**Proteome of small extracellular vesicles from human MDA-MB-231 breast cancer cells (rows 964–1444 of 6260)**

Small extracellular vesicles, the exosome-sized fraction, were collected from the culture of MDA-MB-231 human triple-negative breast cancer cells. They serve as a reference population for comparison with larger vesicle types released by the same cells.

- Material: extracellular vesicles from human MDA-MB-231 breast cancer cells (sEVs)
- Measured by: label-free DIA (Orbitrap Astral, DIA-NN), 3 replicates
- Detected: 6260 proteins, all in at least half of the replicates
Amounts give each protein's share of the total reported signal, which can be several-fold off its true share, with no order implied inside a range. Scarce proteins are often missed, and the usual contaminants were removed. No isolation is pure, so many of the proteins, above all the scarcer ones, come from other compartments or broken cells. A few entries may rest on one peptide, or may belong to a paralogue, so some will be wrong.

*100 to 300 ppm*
Gene	Protein name
ABCC1	Multidrug resistance-associated protein 1
ABI1	Abl interactor 1
ACAN	Aggrecan core protein
ACO2	Aconitate hydratase, mitochondrial
ACVR1	Activin receptor type-1
ADAM9	Disintegrin and metalloproteinase domain-containing protein 9
AFG2B	ATPase family gene 2 protein homolog B
AHSA1	Activator of 90 kDa heat shock protein ATPase homolog 1
ALDOC	Fructose-bisphosphate aldolase C
ANKFY1	Rabankyrin-5
AP3D1	AP-3 complex subunit delta-1
APP	Amyloid-beta precursor protein
AQR	RNA helicase aquarius
ARHGAP1	Rho GTPase-activating protein 1
ARHGDIA	Rho GDP-dissociation inhibitor 1
ARPC1B	Actin-related protein 2/3 complex subunit 1B
ARPC2	Actin-related protein 2/3 complex subunit 2
ATP5ME	ATP synthase F(0) complex subunit e, mitochondrial
ATP6V0A1	V-type proton ATPase 116 kDa subunit a 1
ATR	Serine/threonine-protein kinase ATR
BAG2	BAG family molecular chaperone regulator 2
BAIAP2	BAR/IMD domain-containing adapter protein 2
BCAP31	B-cell receptor-associated protein 31
C1QBP	Complement component 1 Q subcomponent-binding protein, mitochondrial
C2CD2	C2 domain-containing protein 2
CAB39	Calcium-binding protein 39
CAMK2D	Calcium/calmodulin-dependent protein kinase type II subunit delta
CAND1	Cullin-associated NEDD8-dissociated protein 1
CAPN7	Calpain-7
CARM1	Histone-arginine methyltransferase CARM1
CAVIN1	Caveolae-associated protein 1
CDC37	Hsp90 co-chaperone Cdc37
CLCN7	H(+)/Cl(-) exchange transporter 7
CLDN3	Claudin-3
CMIP	C-Maf-inducing protein
CNN3	Calponin-3
CNNM3	Metal transporter CNNM3
COPG2	Coatomer subunit gamma-2
COPS4	COP9 signalosome complex subunit 4
CORO1C	Coronin-1C
CSF2RA	Granulocyte-macrophage colony-stimulating factor receptor subunit alpha
CSPG4	Chondroitin sulfate proteoglycan 4
CTNND1	Catenin delta-1
CUL1	Cullin-1
CUTA	Protein CutA
DDHD1	Phospholipase DDHD1
DDX1	ATP-dependent RNA helicase DDX1
DDX54	ATP-dependent RNA helicase DDX54
DHX29	ATP-dependent RNA helicase DHX29
DIP2C	Disco-interacting protein 2 homolog C
DNAJB1	DnaJ homolog subfamily B member 1
DNAJB6	DnaJ homolog subfamily B member 6
DPP9	Dipeptidyl peptidase 9
DRG2	Developmentally-regulated GTP-binding protein 2
DSTN	Destrin
DYNC1I2	Cytoplasmic dynein 1 intermediate chain 2
EBP	3-beta-hydroxysteroid-Delta(8),Delta(7)-isomerase
ECPAS	Proteasome adapter and scaffold protein ECM29
EEF1E1	Eukaryotic translation elongation factor 1 epsilon-1
EFHD2	EF-hand domain-containing protein D2
EIF2A	Eukaryotic translation initiation factor 2A
EIF2S2	Eukaryotic translation initiation factor 2 subunit 2
EIF3I	Eukaryotic translation initiation factor 3 subunit I
EIF4A2	Eukaryotic initiation factor 4A-II
ELP1	Elongator complex protein 1
ELP3	Elongator complex protein 3
EPS8L2	Epidermal growth factor receptor kinase substrate 8-like protein 2
ESAM	Endothelial cell-selective adhesion molecule
ESD	S-formylglutathione hydrolase
EXOC4	Exocyst complex component 4
EXT2	Exostosin-2
FAM120A	Constitutive coactivator of PPAR-gamma-like protein 1
FAM53C	Protein FAM53C
FZD2	Frizzled-2
GBA1	Lysosomal acid glucosylceramidase
GLG1	Golgi apparatus protein 1
GLO1	Lactoylglutathione lyase
GMDS	GDP-mannose 4,6 dehydratase
GNAO1	Guanine nucleotide-binding protein G(o) subunit alpha
GNAQ	Guanine nucleotide-binding protein G(q) subunit alpha
GNG10	Guanine nucleotide-binding protein G(I)/G(S)/G(O) subunit gamma-10
GNG12	Guanine nucleotide-binding protein G(I)/G(S)/G(O) subunit gamma-12
GOLM1	Golgi membrane protein 1
GPI	Glucose-6-phosphate isomerase
GYS1	Glycogen [starch] synthase, muscle
HERC2	E3 ubiquitin-protein ligase HERC2
HMGB2	High mobility group protein B2
HNRNPUL2	Heterogeneous nuclear ribonucleoprotein U-like protein 2
HSP90AA4P	Putative heat shock protein HSP 90-alpha A4
HSPA13	Heat shock 70 kDa protein 13
IARS2	Isoleucine--tRNA ligase, mitochondrial
IGF2R	Cation-independent mannose-6-phosphate receptor
ILF2	Interleukin enhancer-binding factor 2
ITGB1BP1	Integrin beta-1-binding protein 1
KHDRBS1	KH domain-containing, RNA-binding, signal transduction-associated protein 1
KIFBP	KIF-binding protein
KPNA6	Importin subunit alpha-7
KRT7	Keratin, type II cytoskeletal 7
LAMB2	Laminin subunit beta-2
LETMD1	LETM1 domain-containing protein 1
LGALS3	Galectin-3
LLGL1	Lethal(2) giant larvae protein homolog 1
LMBRD1	Lysosomal cobalamin transport escort protein LMBD1
MAP1B	Microtubule-associated protein 1B
MAPK1	Mitogen-activated protein kinase 1
MAT2A	S-adenosylmethionine synthase isoform type-2
MCM2	DNA replication licensing factor MCM2
MCM7	DNA replication licensing factor MCM7
MDH2	Malate dehydrogenase, mitochondrial
MRPS31	Small ribosomal subunit protein mS31
MTA2	Metastasis-associated protein MTA2
MYO1B	Unconventional myosin-Ib
NAGK	N-acetyl-D-glucosamine kinase
NCEH1	Neutral cholesterol ester hydrolase 1
NONO	Non-POU domain-containing octamer-binding protein
OAT	Ornithine aminotransferase, mitochondrial
OGFR	Opioid growth factor receptor
OSTF1	Osteoclast-stimulating factor 1
PARK7	Parkinson disease protein 7
PDAP1	28 kDa heat- and acid-stable phosphoprotein
PDXK	Pyridoxal kinase
PEF1	Peflin
PFKL	ATP-dependent 6-phosphofructokinase, liver type
PGLS	6-phosphogluconolactonase
PKP2	Plakophilin-2
POSTN	Periostin
PPP1CC	Serine/threonine-protein phosphatase PP1-gamma catalytic subunit
PRKAR1A	cAMP-dependent protein kinase type I-alpha regulatory subunit
PSMA2	Proteasome subunit alpha type-2
PSMA4	Proteasome subunit alpha type-4
PSMB3	Proteasome subunit beta type-3
PSMB7	Proteasome subunit beta type-7
PSMD1	26S proteasome non-ATPase regulatory subunit 1
PSMD4	26S proteasome non-ATPase regulatory subunit 4
PTPN23	Tyrosine-protein phosphatase non-receptor type 23
PTPRF	Receptor-type tyrosine-protein phosphatase F
PTPRM	Receptor-type tyrosine-protein phosphatase mu
RAB11B	Ras-related protein Rab-11B
RAB33B	Ras-related protein Rab-33B
RAB35	Ras-related protein Rab-35
RALY	RNA-binding protein Raly
RANGAP1	Ran GTPase-activating protein 1
RFC5	Replication factor C subunit 5
RHOG	Rho-related GTP-binding protein RhoG
RNF213	E3 ubiquitin-protein ligase RNF213
RPL21	Large ribosomal subunit protein eL21
RPL26	Large ribosomal subunit protein uL24
RPL35	Large ribosomal subunit protein uL29
RPL35A	Large ribosomal subunit protein eL33
RPL9	Large ribosomal subunit protein uL6
RPN1	Dolichyl-diphosphooligosaccharide--protein glycosyltransferase subunit 1
SAMHD1	Deoxynucleoside triphosphate triphosphohydrolase SAMHD1
SART3	Spliceosome associated factor 3, U4/U6 recycling protein
SCAMP2	Secretory carrier-associated membrane protein 2
SEC23B	Protein transport protein Sec23B
SFN	14-3-3 protein sigma
SGMS2	Phosphatidylcholine:ceramide cholinephosphotransferase 2
SLC12A4	Solute carrier family 12 member 4
SLC35A2	UDP-galactose translocator
SMAD3	Mothers against decapentaplegic homolog 3
SMC2	Structural maintenance of chromosomes protein 2
SMURF2	E3 ubiquitin-protein ligase SMURF2
SQSTM1	Sequestosome-1
SRP72	Signal recognition particle subunit SRP72
SRPX	Sushi repeat-containing protein SRPX
SRRT	Serrate RNA effector molecule homolog
STUB1	E3 ubiquitin-protein ligase CHIP
SUMO3	Small ubiquitin-related modifier 3
SVIP	Small VCP/p97-interacting protein
TFG	Protein TFG
TGFBR1	TGF-beta receptor type-1
TMEM167A	Protein kish-A
TMEM248	Transmembrane protein 248
TMEM30A	Cell cycle control protein 50A
TMEM50A	Transmembrane protein 50A
TMX1	Thioredoxin-related transmembrane protein 1
TNPO1	Transportin-1
TOR1B	Torsin-1B
TPBG	Trophoblast glycoprotein
TPM3	Tropomyosin alpha-3 chain
TRAPPC11	Trafficking protein particle complex subunit 11
TRIOBP	TRIO and F-actin-binding protein
TRIP11	Thyroid receptor-interacting protein 11
TUBG1	Tubulin gamma-1 chain
TXNDC9	Thioredoxin domain-containing protein 9
UEVLD	Ubiquitin-conjugating enzyme E2 variant 3
UGP2	UTP--glucose-1-phosphate uridylyltransferase
VAC14	Protein VAC14 homolog
VPS29	Vacuolar protein sorting-associated protein 29
WDR77	Methylosome protein WDR77
WWP2	NEDD4-like E3 ubiquitin-protein ligase WWP2
XPO5	Exportin-5
XPOT	Exportin-T
YIPF6	Protein YIPF6
ZDHHC5	Palmitoyltransferase ZDHHC5

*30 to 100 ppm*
Gene name	Protein
ABL2	Tyrosine-protein kinase ABL2
ABR	Active breakpoint cluster region-related protein
ACAT1	Acetyl-CoA acetyltransferase, mitochondrial
ADAM15	Disintegrin and metalloproteinase domain-containing protein 15
ADGRF5	Adhesion G protein-coupled receptor F5
ADK	Adenosine kinase
AGAP3	Arf-GAP with GTPase, ANK repeat and PH domain-containing protein 3
AGO2	Protein argonaute-2
ANOS1	Anosmin-1
AP1M1	AP-1 complex subunit mu-1
ARAF	Serine/threonine-protein kinase A-Raf
ARL8A	ADP-ribosylation factor-like protein 8A
ARRDC3	Arrestin domain-containing protein 3
ATL3	Atlastin-3
ATP5MG	ATP synthase F(0) complex subunit g, mitochondrial
ATP6V1E1	V-type proton ATPase subunit E 1
ATRAID	All-trans retinoic acid-induced differentiation factor
ATRN	Attractin
B4GALT1	Beta-1,4-galactosyltransferase 1
BAG3	BAG family molecular chaperone regulator 3
BAG6	Large proline-rich protein BAG6
BLMH	Bleomycin hydrolase
BLVRA	Biliverdin reductase A
BMPR1A	Bone morphogenetic protein receptor type-1A
BRI3	Membrane protein BRI3
BTN2A1	Butyrophilin subfamily 2 member A1
BZW2	eIF5-mimic protein 1
CACYBP	Calcyclin-binding protein
CALB2	Calretinin
CALR	Calreticulin
CAPG	Macrophage-capping protein
CAPZA2	F-actin-capping protein subunit alpha-2
CARHSP1	Calcium-regulated heat-stable protein 1
CAV2	Caveolin-2
CD74	HLA class II histocompatibility antigen gamma chain
CDC42BPA	Serine/threonine-protein kinase MRCK alpha
CDC42BPB	Serine/threonine-protein kinase MRCK beta
CGAS	Cyclic GMP-AMP synthase
CHMP3	Charged multivesicular body protein 3
CHP1	Calcineurin B homologous protein 1
CKLF	Chemokine-like factor
CLDND1	Claudin domain-containing protein 1
CLN3	Battenin
CLUH	Clustered mitochondria protein homolog
COASY	Bifunctional coenzyme A synthase
COL6A1	Collagen alpha-1(VI) chain
COMP	Cartilage oligomeric matrix protein
COPE	Coatomer subunit epsilon
CRIM1	Cysteine-rich motor neuron 1 protein
CSF1	Macrophage colony-stimulating factor 1
CSK	Tyrosine-protein kinase CSK
CSNK2B	Casein kinase II subunit beta
CSTB	Cystatin-B
CTBP2	C-terminal-binding protein 2
CTNNA1	Catenin alpha-1
CTNNB1	Catenin beta-1
CTSB	Cathepsin B
CUL4B	Cullin-4B
DBR1	Lariat debranching enzyme
DDB1	DNA damage-binding protein 1
DDOST	Dolichyl-diphosphooligosaccharide--protein glycosyltransferase 48 kDa subunit
DDX21	Nucleolar RNA helicase 2
DECR1	2,4-dienoyl-CoA reductase [(3E)-enoyl-CoA-producing], mitochondrial
DNAJC2	DnaJ homolog subfamily C member 2
DNAJC5	DnaJ homolog subfamily C member 5
DNMT1	DNA (cytosine-5)-methyltransferase 1
DOCK7	Dedicator of cytokinesis protein 7
DPH5	Diphthine methyl ester synthase
DSP	Desmoplakin
DST	Dystonin
ECM1	Extracellular matrix protein 1
EFL1	Elongation factor-like GTPase 1
EFR3A	Protein EFR3 homolog A
EIF4G2	Eukaryotic translation initiation factor 4 gamma 2
ELAVL1	ELAV-like protein 1
ELOB	Elongin-B
EML4	Echinoderm microtubule-associated protein-like 4
EPB41L2	Band 4.1-like protein 2
ERP44	Endoplasmic reticulum resident protein 44
EVI2B	Protein EVI2B
EXOC7	Exocyst complex component 7
EXT1	Exostosin-1
FAH	Fumarylacetoacetase
FAM171A1	Protein FAM171A1
FAM3C	Protein FAM3C
FBXL18	F-box/LRR-repeat protein 18
FERMT3	Fermitin family homolog 3
FLII	Protein flightless-1 homolog
FMNL2	Formin-like protein 2
FRYL	Protein furry homolog-like
FXR1	RNA-binding protein FXR1
G3BP1	Ras GTPase-activating protein-binding protein 1
GALNT2	Polypeptide N-acetylgalactosaminyltransferase 2
GAPVD1	GTPase-activating protein and VPS9 domain-containing protein 1
GCA	Grancalcin
GEMIN5	Gem-associated protein 5
GINM1	Glycoprotein integral membrane protein 1
GIPC1	PDZ domain-containing protein GIPC1
GLB1	Beta-galactosidase
GLRX3	Glutaredoxin-3
GMPPA	Mannose-1-phosphate guanylyltransferase regulatory subunit alpha
GMPPB	Mannose-1-phosphate guanylyltransferase catalytic subunit beta
GNA15	Guanine nucleotide-binding protein subunit alpha-15
GNAI1	Guanine nucleotide-binding protein G(i) subunit alpha-1
GNL1	Guanine nucleotide-binding protein-like 1
GOLGA3	Golgin subfamily A member 3
GORASP2	Golgi reassembly-stacking protein 2
GPR107	Protein GPR107
GSK3A	Glycogen synthase kinase-3 alpha
GSN	Gelsolin
H1-0	Histone H1.0
H1-10	Histone H1.10
HADH	Hydroxyacyl-coenzyme A dehydrogenase, mitochondrial
HEXB	Beta-hexosaminidase subunit beta
HK1	Hexokinase-1
HNRNPL	Heterogeneous nuclear ribonucleoprotein L
HNRNPR	Heterogeneous nuclear ribonucleoprotein R
IDH2	Isocitrate dehydrogenase [NADP], mitochondrial
IFNGR2	Interferon gamma receptor 2
IGLL5	Immunoglobulin lambda-like polypeptide 5
IGSF3	Immunoglobulin superfamily member 3
IL6ST	Interleukin-6 receptor subunit beta
IQGAP3	Ras GTPase-activating-like protein IQGAP3
KARS1	Lysine--tRNA ligase
KATNB1	Katanin p80 WD40 repeat-containing subunit B1
KCNN4	Intermediate conductance calcium-activated potassium channel protein 4
KIAA0319L	Dyslexia-associated protein KIAA0319-like protein
KYAT3	Kynurenine--oxoglutarate transaminase 3
LAP3	Cytosol aminopeptidase
LARP4B	La-related protein 4B
LHFPL6	LHFPL tetraspan subfamily member 6 protein
LMAN1	Protein ERGIC-53
LRBA	Lipopolysaccharide-responsive and beige-like anchor protein
LRP12	Low-density lipoprotein receptor-related protein 12
LRPPRC	Leucine-rich PPR motif-containing protein, mitochondrial
LRRC57	Leucine-rich repeat-containing protein 57
LRRC8E	Volume-regulated anion channel subunit LRRC8E
LRSAM1	E3 ubiquitin-protein ligase LRSAM1
LYPLA1	Acyl-protein thioesterase 1
MAGED2	Melanoma-associated antigen D2
MARCKSL1	MARCKS-related protein
MBP	Myelin basic protein
MCM3	DNA replication licensing factor MCM3
MCM4	DNA replication licensing factor MCM4
MCM6	DNA replication licensing factor MCM6
MCOLN1	Mucolipin-1
MCTS1	Malignant T-cell-amplified sequence 1
MET	Hepatocyte growth factor receptor
MFAP3	Microfibril-associated glycoprotein 3
MGAT1	Alpha-1,3-mannosyl-glycoprotein 2-beta-N-acetylglucosaminyltransferase
MON2	Protein MON2 homolog
MSH2	DNA mismatch repair protein Msh2
MTOR	Serine/threonine-protein kinase mTOR
MTREX	Exosome RNA helicase MTR4
MYBBP1A	Myb-binding protein 1A
MYO6	Unconventional myosin-VI
NDRG3	Protein NDRG3
NEK7	Serine/threonine-protein kinase Nek7
NISCH	Nischarin
NIT2	Omega-amidase NIT2
NOP2	28S rRNA (cytosine(4447)-C(5))-methyltransferase
NOP56	Nucleolar protein 56
NOP58	Nucleolar protein 58
NSDHL	Sterol-4-alpha-carboxylate 3-dehydrogenase, decarboxylating
NUP205	Nuclear pore complex protein Nup205
OAS2	2'-5'-oligoadenylate synthase 2
OSBPL8	Oxysterol-binding protein-related protein 8
OVCA2	Esterase OVCA2
PAPSS1	Bifunctional 3'-phosphoadenosine 5'-phosphosulfate synthase 1
PARD3	Partitioning defective 3 homolog
PARD6B	Partitioning defective 6 homolog beta
PARVA	Alpha-parvin
PDE12	2',5'-phosphodiesterase 12
PDIA3	Protein disulfide-isomerase A3
PDLIM5	PDZ and LIM domain protein 5
PFKM	ATP-dependent 6-phosphofructokinase, muscle type
PHGDH	D-3-phosphoglycerate dehydrogenase
PHLDA1	Pleckstrin homology-like domain family A member 1
PI4K2B	Phosphatidylinositol 4-kinase type 2-beta
PLAUR	Urokinase plasminogen activator surface receptor
PLCB3	1-phosphatidylinositol 4,5-bisphosphate phosphodiesterase beta-3
PLEKHB2	Pleckstrin homology domain-containing family B member 2
PLIN3	Perilipin-3
PLPP3	Phospholipid phosphatase 3
PLSCR3	Phospholipid scramblase 3
PLSCR4	Phospholipid scramblase 4
PLTP	Phospholipid transfer protein
POLR1B	DNA-directed RNA polymerase I subunit RPA2
POLR2B	DNA-directed RNA polymerase II subunit RPB2
PPP1CB	Serine/threonine-protein phosphatase PP1-beta catalytic subunit
PPP2R5D	Serine/threonine-protein phosphatase 2A 56 kDa regulatory subunit delta isoform
PPP4C	Serine/threonine-protein phosphatase 4 catalytic subunit
PPP6R3	Serine/threonine-protein phosphatase 6 regulatory subunit 3
PRDX2	Peroxiredoxin-2
PRPF4	U4/U6 small nuclear ribonucleoprotein Prp4
PRPF40A	Pre-mRNA-processing factor 40 homolog A
PSMB1	Proteasome subunit beta type-1
PSMB6	Proteasome subunit beta type-6
PSME4	Proteasome activator complex subunit 4
PSPC1	Paraspeckle component 1
PTBP1	Polypyrimidine tract-binding protein 1
PTPN1	Tyrosine-protein phosphatase non-receptor type 1
PTPRK	Receptor-type tyrosine-protein phosphatase kappa
PURA	Transcriptional activator protein Pur-alpha
QDPR	Dihydropteridine reductase
QTRT1	Queuine tRNA-ribosyltransferase catalytic subunit 1
RAB11FIP5	Rab11 family-interacting protein 5
RAB3GAP2	Rab3 GTPase-activating protein non-catalytic subunit
RAD50	DNA repair protein RAD50
RALB	Ras-related protein Ral-B
RIC8A	Chaperone Ric-8A
RNF24	RING finger protein 24
RPL27	Large ribosomal subunit protein eL27
RPL28	Large ribosomal subunit protein eL28
RPL30	Large ribosomal subunit protein eL30
RPL38	Large ribosomal subunit protein eL38
RPL8	Large ribosomal subunit protein uL2
RPS26	Small ribosomal subunit protein eS26
RPS6KA3	Ribosomal protein S6 kinase alpha-3
RRAGC	Ras-related GTP-binding protein C
RRM1	Ribonucleoside-diphosphate reductase large subunit
RUFY1	RUN and FYVE domain-containing protein 1
SCRIB	Protein scribble homolog
SERPINH1	Serpin H1
SF3B3	Splicing factor 3B subunit 3
SH3BP4	SH3 domain-binding protein 4
SHC1	SHC-transforming protein 1
SLC15A4	Solute carrier family 15 member 4
SLC35F2	Solute carrier family 35 member F2
SLC7A2	Cationic amino acid transporter 2
SLIT2	Slit homolog 2 protein
SMAGP	Small cell adhesion glycoprotein
SMCHD1	Structural maintenance of chromosomes flexible hinge domain-containing protein 1
SMS	Spermine synthase
SNRNP40	U5 small nuclear ribonucleoprotein 40 kDa protein
SNRNP70	U1 small nuclear ribonucleoprotein 70 kDa
SNRPD1	Small nuclear ribonucleoprotein Sm D1
SNX1	Sorting nexin-1
SNX9	Sorting nexin-9
SPAST	Spastin
SPINT2	Kunitz-type protease inhibitor 2
SPRYD7	SPRY domain-containing protein 7
SRC	Proto-oncogene tyrosine-protein kinase Src
SRGAP2	SLIT-ROBO Rho GTPase-activating protein 2
SRPK1	SRSF protein kinase 1
SRPRA	Signal recognition particle receptor subunit alpha
SRSF5	Serine/arginine-rich splicing factor 5
STARD3	StAR-related lipid transfer protein 3
STK11	Serine/threonine-protein kinase STK11
STK24	Serine/threonine-protein kinase 24
SURF4	Surfeit locus protein 4
TAF6	Transcription initiation factor TFIID subunit 6
TAOK1	Serine/threonine-protein kinase TAO1
TBCA	Tubulin-specific chaperone A
TELO2	Telomere length regulation protein TEL2 homolog
THBD	Thrombomodulin
THOC2	THO complex subunit 2
THOC5	THO complex subunit 5
TIMP3	Metalloproteinase inhibitor 3
TM7SF3	Transmembrane 7 superfamily member 3
TM9SF1	Transmembrane 9 superfamily member 1
TMED4	Transmembrane emp24 domain-containing protein 4
TMED7	Transmembrane emp24 domain-containing protein 7
TMEM33	Transmembrane protein 33
TNFAIP2	Tumor necrosis factor alpha-induced protein 2
TNFRSF21	Tumor necrosis factor receptor superfamily member 21
TNPO3	Transportin-3
TPD52L2	Tumor protein D54
TST	Thiosulfate sulfurtransferase
TUBGCP2	Gamma-tubulin complex component 2
TXNIP	Thioredoxin-interacting protein
UBA2	SUMO-activating enzyme subunit 2
UBQLN1	Ubiquilin-1
UBR2	E3 ubiquitin-protein ligase UBR2
UGDH	UDP-glucose 6-dehydrogenase
UMPS	Uridine 5'-monophosphate synthase
UTP15	U3 small nucleolar RNA-associated protein 15 homolog
VPS25	Vacuolar protein-sorting-associated protein 25
VPS4B	Vacuolar protein sorting-associated protein 4B
VTI1B	Vesicle transport through interaction with t-SNAREs homolog 1B
WARS1	Tryptophan--tRNA ligase, cytoplasmic
WASF2	Actin-binding protein WASF2
WDR26	WD repeat-containing protein 26
XPO7	Exportin-7
ZC3HAV1	Zinc finger CCCH-type antiviral protein 1
ZFPL1	Zinc finger protein-like 1